## BT_3169 (Alpha-xylosidase) in Bacteroides thetaiotaomicron

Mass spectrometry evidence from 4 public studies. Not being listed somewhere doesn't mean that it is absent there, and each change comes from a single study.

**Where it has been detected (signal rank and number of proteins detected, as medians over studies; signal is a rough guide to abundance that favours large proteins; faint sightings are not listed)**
- cultured cells (Bacteroides thetaiotaomicron with Agathobacter rectalis) [rank 520 of 2000 (1 study)]
- cultured cells [rank 720 of 1700 (2 studies, 520 to 930)]

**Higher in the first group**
- egg-white protein vs glucose as sole carbon source, in Bacteroides thetaiotaomicron VPI-5482 cultures in minimal medium: quantified only in Egg white (n=3)
- mucin vs glucose as sole carbon source, in Bacteroides thetaiotaomicron VPI-5482 cultures in minimal medium: quantified only in Mucin (n=3)
- soy protein vs glucose as sole carbon source, in Bacteroides thetaiotaomicron VPI-5482 cultures in minimal medium: quantified only in Soy protein (n=3)
- rokA (glucokinase) deletion vs wild type, in whole cells of Bacteroides thetaiotaomicron VPI-5482: 2.2x (n=5)
- rokA deletion in ppGpp0 background vs ppGpp0 alone, in whole cells of Bacteroides thetaiotaomicron VPI-5482: 1.9x (n=6)

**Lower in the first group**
- BT1221 (G6PDH) deletion vs wild type, in whole cells of Bacteroides thetaiotaomicron VPI-5482: 9.8x (n=6)